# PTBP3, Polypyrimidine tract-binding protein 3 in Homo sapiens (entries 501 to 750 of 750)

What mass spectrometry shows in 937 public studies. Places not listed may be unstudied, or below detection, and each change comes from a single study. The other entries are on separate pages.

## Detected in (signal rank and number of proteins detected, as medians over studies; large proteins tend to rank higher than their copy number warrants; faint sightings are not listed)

liver endothelial cells; rank 3700 of 8400 (1 study)
stem cell-derived islets; rank 2800 of 4700 (1 study)
iPSC-derived astrocytes; rank 3400 of 6800 (3 studies, 3100 to 4000)
NCI-H2030 cells; rank 3300 of 6500 (2 studies, 3100 to 3500)
HEK293 Flp-In cells; rank 3800 of 8400 (1 study)
lung endothelial cells; rank 3800 of 8500 (1 study)
placenta barrier model; rank 3400 of 7000 (1 study)
A549 cells (Homo sapiens with Simian adenovirus Y25 with Severe acute respiratory syndrome coronavirus 2); rank 3300 of 6400 (1 study)
SK-MEL-28 cells; rank 4300 of 11000 (1 study)
NB4 cells; rank 3200 of 6000 (1 study)
T2 cells; rank 2800 of 4700 (1 study)
KGN cells; rank 2700 of 4100 (1 study)
KMS-34 cells; rank 2900 of 4700 (1 study)
BT-20 cells; rank 3300 of 6000 (2 studies, 2300 to 4200)
iPSC-derived astrocytes (Homo sapiens with JC polyomavirus); rank 3700 of 7600 (1 study)
coronary artery smooth muscle cells; rank 2700 of 4000 (1 study)
skull; rank 3000 of 5100 (1 study)
liver spheroids; rank 3300 of 5900 (1 study)
Burkitt lymphoma tumor; rank 2900 of 4900 (1 study)
PeTa cells; rank 2600 of 3700 (1 study)
OCI-AML2 cells; rank 3300 of 6100 (1 study)
MDA-MB-415 cells; rank 2700 of 4000 (1 study)
pancreatic neuroendocrine neoplasm; rank 3500 of 7000 (1 study)
U-87 MG cells; rank 3800 of 7900 (2 studies, 3500 to 4000)
embryoid bodies; rank 3600 of 7200 (1 study)
HFF-1 cells; rank 3600 of 7200 (2 studies, 3500 to 3700)
OCI-Ly1 cells; rank 3800 of 7900 (1 study)
Huh7 cells (Homo sapiens with SARS coronavirus); rank 3500 of 6500 (1 study)
pericytes; rank 3500 of 6500 (1 study)
U2OS cells; rank 3600 of 7000 (10 studies, middle half 2800 to 4500)
breast; rank 3500 of 6600 (2 studies, 3000 to 4000)
iPSC-derived midbrain dopaminergic neurons; rank 3600 of 6800 (2 studies, 3000 to 4200)
WaGa cells (Homo sapiens with Merkel cell polyomavirus); rank 2800 of 4200 (1 study)
SNU-C5 cells (Homo sapiens with Escherichia coli); rank 4200 of 9100 (1 study)
A375R cells; rank 3300 of 5600 (1 study)
SNU-C5 cells; rank 3900 of 8000 (1 study)
blood platelets; rank 2800 of 4100 (1 study)
kidney tubules; rank 3100 of 5000 (1 study)
lung microvascular endothelial cells; rank 3000 of 4600 (1 study)
cultured adipocytes; rank 3500 of 6000 (1 study)
bone marrow plasma cells; rank 3100 of 4900 (2 studies, 2100 to 4100)
myotubes; rank 3100 of 4800 (1 study)
HLE-B3 cells; rank 3100 of 4600 (1 study)
adrenal gland; rank 3600 of 6300 (1 study)
trophoblast stem cells; rank 3000 of 4400 (1 study)
hepatic stellate cells; rank 3600 of 6400 (1 study)
endothelial cells; rank 3000 of 4300 (1 study)
HT-1080 cells; rank 3100 of 4600 (4 studies, 2400 to 4500)
neural stem cells; rank 4200 of 8400 (2 studies, 4000 to 4400)
dermal lymphatic endothelial cells; rank 3100 of 4600 (1 study)
MDA-MB-231-LM2 cells; rank 3500 of 5600 (1 study)
colon goblet cells; rank 3800 of 6800 (1 study)
brain; rank 3700 of 6300 (1 study)
ERα-CALUX cells; rank 3200 of 4700 (1 study)
bone marrow mesenchymal stromal cells; rank 3600 of 5800 (1 study)
pericytes (Homo sapiens with Severe acute respiratory syndrome coronavirus 2); rank 3700 of 6500 (1 study)
iPSC-derived neural cells; rank 4200 of 8300 (1 study)
RPE-1 cells; rank 3200 of 4600 (1 study)
stem cell-derived cerebral organoids; rank 3500 of 5600 (1 study)
pericytes (Homo sapiens with Human immunodeficiency virus 1 with Severe acute respiratory syndrome coronavirus 2); rank 3800 of 6500 (1 study)
endothelial colony forming cells; rank 4300 of 8300 (1 study)
cerebral organoids; rank 4100 of 7500 (3 studies, 3300 to 4100)
H4 cells; rank 3400 of 5100 (1 study)
retinal pigment epithelium; rank 4000 of 7100 (1 study)
cancer-associated fibroblasts; rank 3900 of 6700 (2 studies, 3700 to 4000)
A549-hACE2 cells; rank 3900 of 6700 (1 study)
NCI-H1568 cells; rank 4000 of 7200 (1 study)
A549-hACE2 cells (Homo sapiens with Severe acute respiratory syndrome coronavirus 2); rank 3900 of 6700 (1 study)
VL-17A cells; rank 3800 of 6100 (1 study)
iPSC-derived retinal pigment epithelium; rank 4300 of 7600 (1 study)
kidney tubulointerstitium; rank 4100 of 6800 (1 study)
UM-UC-3 cells; rank 3600 of 5200 (1 study)
U251 cells; rank 4000 of 6600 (2 studies, 3300 to 4800)
BJ-5ta cells; rank 4000 of 6400 (1 study)
midbrain organoids; rank 4000 of 6300 (1 study)
osteoblasts; rank 4200 of 7100 (1 study)
ovarian clear cell carcinoma cells; rank 4100 of 6100 (1 study)
neurons; rank 4000 of 5800 (1 study)
SK-N-BE(2) cells; rank 4300 of 6600 (2 studies, 3800 to 4700)
LM2 cells; rank 4600 of 7400 (1 study)
synovial fibroblasts; rank 4100 of 6000 (1 study)
valve interstitial cells; rank 4600 of 7600 (1 study)
foreskin fibroblasts; rank 4600 of 7200 (1 study)
giant cell tumor of bone cells; rank 4500 of 7000 (1 study)
MEL202 R625G-DEG cells; rank 4800 of 7900 (1 study)
mammary xenograft tumor (Homo sapiens with Mus musculus); rank 4900 of 8100 (1 study)
glioblastoma cells; rank 4700 of 7200 (3 studies, 2200 to 5400)
bone marrow mesenchymal stem cells; rank 4700 of 7100 (1 study)
osteosarcoma cells; rank 4800 of 7100 (1 study)
Flp-In T-REx 293 cells; rank 5200 of 8300 (1 study)
iPSC-derived neuronal cells; rank 5100 of 7600 (1 study)
ARPE-19 cells; rank 5400 of 8300 (1 study)
JJN-3 cells; rank 5400 of 8400 (1 study)
1BR3-hTERT cells; rank 5100 of 7400 (1 study)
RC-K8 cells; rank 5300 of 7800 (1 study)

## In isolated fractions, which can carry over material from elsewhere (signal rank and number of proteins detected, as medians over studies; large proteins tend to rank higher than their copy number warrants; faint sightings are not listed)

Man-13 embryonic stem cells, culture medium; rank 180 of 2300 (1 study)
rhabdomyosarcoma cells, membranes; rank 470 of 4500 (1 study)
NCCIT cells, membranes; rank 560 of 3400 (1 study)
KBM-7 cells, chromatin; rank 550 of 3200 (1 study)
SU-DHL-5 cells, chromatin; rank 640 of 3400 (1 study)
fibroblasts, nucleus; rank 910 of 6600 (1 study)
KU812 cells, RNA-binding proteome; rank 420 of 1400 (1 study)
HEK293 cells, Sarkosyl-soluble fraction; rank 680 of 3300 (1 study)
U2OS cells, chromatin; rank 650 of 3100 (1 study)
NCI-H358 cells in decellularized lung scaffold, extracellular matrix extract (Homo sapiens with Rattus norvegicus); rank 640 of 3000 (1 study)
fibroblasts, nucleus (Homo sapiens with Murine respirovirus); rank 970 of 6600 (1 study)
HCT116 cells, nucleus; rank 610 of 2700 (1 study)
HEK293T cells, microsomes; rank 960 of 6400 (1 study)
naive pluripotent stem cells, chromatin; rank 900 of 5600 (1 study)
pancreatic cancer cell lines, nucleus; rank 730 of 2800 (1 study)
HEK293 cells, chromatin; rank 1100 of 4500 (1 study)
fibroblasts, organelles; rank 1600 of 6700 (1 study)
HEK293F cells, nucleus; rank 1500 of 5100 (1 study)
fibroblasts, organelles (Homo sapiens with Murine respirovirus); rank 1700 of 6700 (1 study)
engineered vascular tissue, ECM-enriched extract (guanidine); rank 2100 of 7800 (1 study)
glioblastoma cells, mitochondria-associated membranes; rank 2200 of 7500 (1 study)

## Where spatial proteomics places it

nucleus; U2OS cells, HEK293 cells, THP-1 cells

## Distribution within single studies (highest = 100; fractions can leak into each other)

HCC1187 cells 100, HCC70 cells 95, MCF7 cells 93, HCC1937 cells 77, down to BT-549 cells 49
Kupffer cells 100, liver sinusoidal endothelial cells 63, hepatic stellate cells 36, hepatocytes 14
MV4-11 cells 100, UT-7 cells 84, EOL-1 cells 72, RS4;11 cells 55, down to OCI-AML2 cells 16
G-361 cells 100, SK-MEL-1 cells 62, A375 cells 52, RPMI-7951 cells 46, down to SK-MEL-3 cells 32
MHH-CALL-3 cells 100, Kasumi-2 cells 57, COG-LL-319h cells 46, NALM-6 cells 31, down to TANOUE cells 9
KYSE-270 cells 100, SU.86.86 cells 59, COR-L24 cells 23, TT cells 19
CAL-33 cells 100, SK-N-AS cells 40, HEK293T cells 31, Jurkat cells 31
stromal vascular fraction 100, white adipose tissue 82
HuH-6 cells 100, Huh7 cells 65, PLC/PRF/5 cells 61, Hep3B cells 54, down to HLE cells 23
K562 cells 100, A431 cells 76, NCI-H1975 cells 61, MCF7 cells 56, down to SK-MEL-147 cells 25
HPAC cells 100, Panc 10.05 cells 73, PANC-1 cells 36, MIA PaCa-2 cells 16, down to AsPC-1 cells 11
RKO cells 100, K562 cells 39, A549 cells 34, MCF7 cells 32, down to U2OS cells 6
Huh-6 cells 100, Huh7 cells 65, PLC/PRF/5 cells 61, Hep3B cells 54, down to HLE cells 23
GIN8 cells 100, GIN28 cells 53, GIN31 cells 45, astrocytes 43
NIH:OVCAR-3 cells 100, SK-OV-3 cells 93, JHOC-5 cells 92, CaOV3 cells 85, down to ES-2 cells 34
fractions of neural stem cells: nucleus 100, cytosol 21, whole 21
fractions of HEK293T cells: whole 100, microsomes 88, REEP5-positive ER membrane vesicles 25
fractions of HEK293T cells: whole 100, microsomes 92, SEC61b-positive ER membrane vesicles 10

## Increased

triple-negative breast tumor vs matched adjacent non-tumor tissue — surgically resected breast tissue from patients with triple-negative breast cancer — 1.9x (n=9)
BT-549 triple-negative breast cancer cells vs non-tumorigenic MCF-10A cells — human BT-549 breast cancer cells vs human MCF-10A breast epithelial cells — 2x (n=9)
primary colorectal cancer tumour vs normal colon tissue — formalin-fixed paraffin-embedded tissue from colorectal cancer patients — 1.9x (n=16)
colorectal cancer tumor vs adjacent normal tissue — colon tissue from colorectal cancer patients — 1.6x (n=45)
colorectal adenocarcinoma vs matched benign colonic mucosa — colorectal adenocarcinoma tissue of colorectal cancer patients vs colonic mucosa of colorectal cancer patients — 1.9x (n=15)
embryoid body differentiation vs undifferentiated stem cells — embryoid bodies differentiated from human HS980 embryonic stem cells vs human HS980 embryonic stem cells — 1.4x (n=3)
neoplastic parenchyma vs histologically healthy acinar parenchyma — microdissected parenchymal regions of pancreas from pancreatic ductal adenocarcinoma patients — 1.8x (n=9)
MLN4924 vs DMSO in cysteine-free medium — human HEK293T cells — 1.8x (n=4)
miR-940 overexpression vs control pre-miR transfection — human HT-1080 fibrosarcoma cells — 2.1x (n=4)
poliovirus (4 h) vs mock — polysomes isolated from human Huh7 cells — 2.8x (n=3)
induced hepatocytes vs iPSCs, both control — induced hepatocytes differentiated from human iPSCs in culture vs human induced pluripotent stem cells — 1.8x (n=5)
iPSC 201B7 vs parental dermal fibroblasts — human induced pluripotent stem cells 201B7 vs human dermal fibroblasts HDF1388 in culture — 2.2x (n=3)
day 7 of differentiation vs day 0 iPSCs — human Ff-I01 iPSCs differentiated into hepatocyte-like cells in 2D culture — 1.7x (n=3)
day 9 of differentiation vs day 0 iPSCs — human Ff-I01 iPSCs differentiated into hepatocyte-like cells in 2D culture — 1.8x (n=3)
day 11 of differentiation vs day 0 iPSCs — human Ff-I01 iPSCs differentiated into hepatocyte-like cells in 2D culture — 1.3x (n=3)
hepatocellular carcinoma tumor vs adjacent non-tumor tissue — liver tissue from patients with hepatocellular carcinoma — 2.9x (n=124)
lymphocyte-rich hepatocellular carcinoma vs adjacent normal tissue — formalin-fixed paraffin-embedded liver tissue from patients with hepatocellular carcinoma — 1.6x (n=13)
severe alcohol-related hepatitis vs alcohol-related cirrhosis — RIPA-insoluble protein fraction of human liver tissue — 1.9x (n=11)
day 15 of differentiation vs day 0, wild type — human LUHMES cells differentiated towards neurons in culture — 2x (n=3)
NEDD4 siRNA knockdown vs control siRNA — human MDA-MB-231 breast cancer cells — 1.5x (n=3)
IGF1 supplementation vs none, day 9 of differentiation — primary human myotubes differentiated in culture from skeletal muscle myoblasts in serum-free medium — 1.6x (n=4)
ONECUT2 induction with doxycycline vs uninduced — human NCI-H510 small cell lung cancer cells with doxycycline-inducible ONECUT2 — 4.3x (n=4)
long-term zinc treatment vs untreated — human PC-3 prostate cancer cells — 1.7x (n=3)
palbociclib 6 days vs 2 days — human RPE1 cells arrested in G1 with palbociclib — 1.3x (n=3)
palbociclib alone (enlarged) vs palbociclib plus Torin1 for 6 days — human RPE1 cells arrested in G1 with palbociclib — 1.4x (n=3)
rosiglitazone vs DMSO (4 days) — in vitro differentiated human SGBS adipocytes — 1.5x (n=4)
retinoic acid (7 days) vs vehicle — human SH-SY5Y neuroblastoma cells — 1.6x (n=3)
retinoic acid then retinoic acid plus TPA in 10% FBS for 6 days vs undifferentiated — human SH-SY5Y neuroblastoma cells — 1.7x (n=3)
SW620 vs SW480 cells — human SW620 colorectal adenocarcinoma cells vs human SW480 colorectal adenocarcinoma cells — 1.6x (n=3)
Semliki Forest virus infection vs mock — human THP-1 cells — 1.6x (n=4)
40 nM bis-HTE-dd-cGAMP for 18 h vs untreated — human THP-1 monocytic cells — 1.6x (n=4)
CPSF6 knockdown vs non-silencing control, both at 39 °C — human U-2 OS osteosarcoma cells — 1.6x (n=4)

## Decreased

prototypic OROV BeAn infection vs mock — brain organoids derived from human induced pluripotent stem cells — 2x (n=3)
day 43 vs day 0 of differentiation — human cerebral organoids derived from stem cells — 1.4x (n=4)
day 70 vs day 0 of differentiation — human cerebral organoids derived from stem cells — 1.5x (n=4)
day 120 vs day 0 of differentiation — human cerebral organoids derived from stem cells — 1.5x (n=4)
cortical organoids (IDMA medium) vs undifferentiated iPSCs — 10-week cortical organoids differentiated from human induced pluripotent stem cells vs human induced pluripotent stem cells (UCLiOO017-A-1 line) — 2.9x (n=3)
25 µM mitragynine (24 h) vs DMSO vehicle — human HT-29 colorectal adenocarcinoma cells — 2.3x (n=5)
50 µM mitragynine (24 h) vs DMSO vehicle — human HT-29 colorectal adenocarcinoma cells — 2.1x (n=5)
day 1 vs day 0 of neuronal differentiation — H9 human embryonic stem cells differentiating into induced neurons by NGN2 induction — 1.4x (n=2)
day 2 vs day 0 of neuronal differentiation — H9 human embryonic stem cells differentiating into induced neurons by NGN2 induction — 1.7x (n=2)
day 4 vs day 0 of neuronal differentiation — H9 human embryonic stem cells differentiating into induced neurons by NGN2 induction — 1.6x (n=2)
day 6 vs day 0 of neuronal differentiation — H9 human embryonic stem cells differentiating into induced neurons by NGN2 induction — 1.5x (n=2); this study has 2 more such comparisons
day 7 of neuronal induction vs undifferentiated iPSCs — human iPSC-derived cells carrying doxycycline-inducible NGN2, cultured feeder-free — 1.6x (n=3)
day 60 vs day 5 of maturation, wild type — human iPSC-derived cardiomyocytes — 3.1x (n=3)
day 60 vs day 5 of maturation, cTnC D65A mutant — human iPSC-derived cardiomyocytes — 2.2x (n=3)
day 3 of neuronal differentiation vs undifferentiated iPSCs — human KOLF2.1J iPSCs differentiated into neurons in culture — 1.9x (n=5)
day 7 of neuronal differentiation vs undifferentiated iPSCs — human KOLF2.1J iPSCs differentiated into neurons in culture — 1.7x (n=5)
day 28 of neuronal differentiation vs undifferentiated iPSCs — human KOLF2.1J iPSCs differentiated into neurons in culture — 1.5x (n=5)
day 3 vs day 0 of doxycycline-induced NGN3 differentiation — human NGN3-inducible iPSC-derived neurons (NGN3m line) differentiated in culture — 1.6x (n=3)
day 21 of differentiation vs day 0 iPSCs — human Ff-I01 iPSCs differentiated into hepatocyte-like cells in 2D culture — 1.5x (n=3)
heat shock (0 h recovery) vs mock shock — NP-40-soluble proteins of human K562 cells — 1.5x (n=3)
heat shock (1 h recovery) vs mock shock — NP-40-soluble proteins of human K562 cells — 1.5x (n=3)
heat shock (2 h recovery) vs mock shock — NP-40-soluble proteins of human K562 cells — 1.4x (n=3)
heat shock (3 h recovery) vs mock shock — NP-40-soluble proteins of human K562 cells — 1.5x (n=3)
differentiation day 4 (96 h) vs proliferating myoblasts (day -1) — immortalized human KM155C25 skeletal muscle satellite cells — 1.3x (n=3)
MALAT1 knockdown vs negative control — human LM3 hepatocellular carcinoma cells — 1.5x (n=3)
LNCaP prostate cancer cells vs benign RWPE-1 cells, both in MEM — human LNCaP prostate cancer cells vs human RWPE-1 benign prostate epithelial cells — 2.8x (n=3)
CASP3 shRNA vs scrambled shRNA, 3 days after transduction — human MDA-MB-231 breast cancer cells — 1.4x (n=2)
CAF-induced MDSC vs immature dendritic cells — monocyte-derived myeloid cells from healthy human blood donors — 1.7x (n=3)
day 120 vs day 40 in hSYN1::dTomato+ neurons — hSYN1::dTomato-positive cells FACS-sorted from telencephalic organoids grown from human H9 dual reporter stem cells — 2.2x (n=3)
PC3 prostate cancer cells vs benign RWPE-1 cells, both in MEM — human PC3 prostate cancer cells vs human RWPE-1 benign prostate epithelial cells — 1.6x (n=3)
miR-143 mimic vs scrambled control miRNA — primary human retinal endothelial cells — 1.6x (n=4)

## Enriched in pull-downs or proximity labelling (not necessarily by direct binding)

modified AMANZI A RNA pull-down vs sense control RNA pull-down — RNA pull-downs from nuclear extract of human cultured cells — 1300x (n=3)
unmodified AMANZI A RNA pull-down vs sense control RNA pull-down — RNA pull-downs from nuclear extract of human cultured cells — 1200x (n=3)
AMANZI G RNA pull-down vs sense control RNA pull-down — RNA pull-downs from nuclear extract of human cultured cells — 680x (n=3)
GFP-TAF2-IDR pull-down vs control pull-down — anti-GFP pull-downs from human cultured cells — 2.6x (n=4)
RNA1.2 sense probe vs antisense probe — lncRNA RAP-MS pull-downs from human foreskin fibroblasts lytically infected with HCMV Toledo — quantified only in RNA1.2 sense (n=2)
anti-ASPSCR1 IP vs control IgG IP — nuclear extracts of human FU-UR-1 renal cell carcinoma cells — 3.6x (n=2)
anti-PDZD8 immunoprecipitation vs no-antibody control — immunoprecipitates from DSP-crosslinked human HCT116 cells — quantified only in PDZD8 IP (n=3)
UTP4-GFP pull-down vs control — anti-GFP pull-downs from human HCT116 cells — 3.3x (n=3)
PTBP1 decoy oligonucleotide pull-down vs scrambled oligonucleotide pull-down — biotinylated RNA oligonucleotide pull-downs from nuclear extract of human HEK293 cells — 11x (n=3)
UV crosslinked vs non-crosslinked — poly(A) RNA-bound proteins from mitochondria isolated from 4-thiouridine-labelled human HEK293e cells — quantified only in crosslinked (n=6)
wild-type TTP-APEX2 pull-down vs GFP-APEX2 pull-down — streptavidin pull-downs of APEX2-labelled proteins from human HEK293 cells expressing APEX2-fused constructs — 2.6x (n=3)
HA-miniTurboID-DPP9 S730A pull-down vs cells without bait, both with thapsigargin — streptavidin pull-downs of biotinylated proteins from human HEK293 DPP9 knockout Flp-In T-REx cells — 6.2x (n=2)
TurboID-RNF10 (24 h) pull-down vs TurboID-eGFP (6 h induction) pull-down — streptavidin pull-downs of biotinylated proteins from human HEK293 Flp-In cells expressing TurboID-RNF10 vs streptavidin pull-downs of biotinylated proteins from human HEK293 Flp-In cells expressing TurboID-eGFP — 3.6x (n=3)
K1 anti-dsRNA antibody pull-down vs control — anti-dsRNA antibody pull-downs from human HEK293T cell lysate — 3x (n=4)
Flag-p62 pull-down vs empty vector pull-down — anti-Flag pull-downs from human HEK293T cells — quantified only in Flag-p62 (n=3)
HBc-HA pull-down vs empty vector control pull-down — anti-HA pull-downs from human HepG2-NTCP cells transfected with empty vector or HA-tagged hepatitis B virus core protein — quantified only in HBc-HA (n=3)
HA-tagged IGF2BP2 pull-down vs empty-vector control pull-down, mock-infected — anti-HA pull-downs from human Huh7.5 hepatoma cells — quantified only in IGF2BP2 mock (n=5)
HA-tagged IGF2BP2 pull-down vs empty-vector control pull-down, Zika virus-infected — anti-HA pull-downs from human Huh7.5 hepatoma cells — quantified only in IGF2BP2 ZIKV (n=5)
GFP-LSD1 pull-down vs control pull-down — anti-GFP pull-downs from nuclear extracts of human K562 cells — 3.5x (n=3)
ERα pull-down vs IgG, both dTRIM24-treated — RIME pull-downs from human MCF-7 cells — 2.3x (n=4)
anti-ER pull-down vs rabbit IgG, both DMSO-treated — RIME pull-downs from human MCF7 cells — quantified only in ER DMSO (n=4)
EVI1 IP vs IgG IP, in 4x PLASS control cells — anti-EVI1 immunoprecipitates from nuclear lysates of human MUTZ3 cells vs IgG control immunoprecipitates from nuclear lysates of human MUTZ3 cells — quantified only in EVI1 IP PLASS (n=3)
Menin-GFP pull-down vs control agarose beads, VTP-50469 treated cells — nuclear extract pull-downs from human MV4-11 cells expressing doxycycline-induced Menin-GFP — 2.2x (n=3)
1 µM XO44 probe vs no probe (DMSO only) — XO44 probe pull-downs from human MV4-11 cells — 2.8x (n=2)
GFP-UVSSA pull-down vs blocked beads, after UV — GFP-UVSSA pull-downs from chromatin-enriched fractions of human U2OS UVSSA-knockout cells expressing GFP-UVSSA vs GFP-Trap pull-downs from chromatin-enriched fractions of human U2OS cells with blocked beads — 2.4x (n=4)
G3BP1-APEX vs NES-APEX pull-down, both with DMSO and arsenate stress — streptavidin pull-downs of APEX-biotinylated proteins from tetracycline-induced human U2OS cells under sodium arsenate stress — 3.3x (n=3)
G3BP1-APEX vs NES-APEX pull-down, both with QUMA-1 and arsenate stress — streptavidin pull-downs of APEX-biotinylated proteins from tetracycline-induced human U2OS cells under sodium arsenate stress — 2.2x (n=4)
MX2-TurboID fusion vs TurboID released from MX2 (T2A control), no interferon — streptavidin pull-downs of biotinylated proteins from human U87-MG cells expressing doxycycline-induced MX2 constructs with TurboID — 2.6x (n=4)

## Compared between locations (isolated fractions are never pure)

embryonal carcinoma cells vs foreskin fibroblasts — Homo sapiens — 4x higher (n=3)
nucleus vs cytosol, resting cells — Homo sapiens CD4+ T cells — 2.7x higher (n=3)
nucleus vs cytoplasm in mock-infected cells — Homo sapiens cultured cells — 63x higher (n=4)
cultured fibroblasts vs cultured keratinocytes — Homo sapiens — 2.7x lower (n=5)
FOXJ1-positive vs FOXJ1-negative epithelium — laser-microdissected epithelial cells from human fallopian tube lesions and high-grade serous carcinoma — 1.9x higher (n=25)
fibroblasts vs iPSCs — Homo sapiens — 1.7x lower (n=3)
nuclear vs cytoplasmic fraction, mock-infected — Homo sapiens foreskin fibroblasts — 3.8x higher (n=3)
HCT116 vs HCT15 cells, both with BSA vehicle — Homo sapiens — 1.7x lower (n=6)
nuclear fraction vs cytoplasmic fraction — Homo sapiens HEK293F cells — 5.4x higher (n=4)
HLE cells vs PH5CH hepatocytes — Homo sapiens — 1.6x lower (n=3)
HT-29 cells vs iPSCs — Homo sapiens — 1.5x higher (n=3)
HUVECs vs iPSCs — Homo sapiens — 2x lower (n=3)
KURAMOCHI vs NIHOVCAR3 cells — Homo sapiens — 2.7x lower (n=6)
KURAMOCHI vs CAOV3 cells — Homo sapiens — 2.3x lower (n=6)
CD44-negative GLAST-negative oligodendrocyte-like cells vs CD44-positive GLAST-positive astrocyte-like cells — sorted cells of the IDH1-mutant astrocytoma-derived line LGG275 after growth factor withdrawal — 1.5x higher (n=3)
liver sinusoidal endothelial cells vs hepatocytes — Homo sapiens — 3.6x higher (n=3)
nucleus vs whole cell input — human neural stem cells — 4x higher (n=4)
nucleus vs cytosol — human neural stem cells — 4.6x higher (n=4)
islets vs exocrine tissue, non-pregnant — Homo sapiens — 1.9x higher (n=6)
SCC-25 cells vs HSC-6 cells — Homo sapiens — 2.1x higher (n=3)
skull vs pelvis — Homo sapiens — 1.9x lower (n=15)

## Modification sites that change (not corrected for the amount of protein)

S454 phosphorylation (O95758): copanlisib plus subasumstat (24 h) vs vehicle control (24 h) — human pancreatic ductal adenocarcinoma cells — 2x higher (n=3)
Y127 phosphorylation (O95758): regorafenib, selumetinib, vemurafenib and GDC-0994 combination vs vehicle — human SW620 colorectal carcinoma cells — 1.9x lower (n=2)
Y127 tyrosine phosphorylation (O95758): CSK inhibitor (120 min) vs DMSO — human TMD8 B-cell lymphoma cells — 1.6x lower (n=3)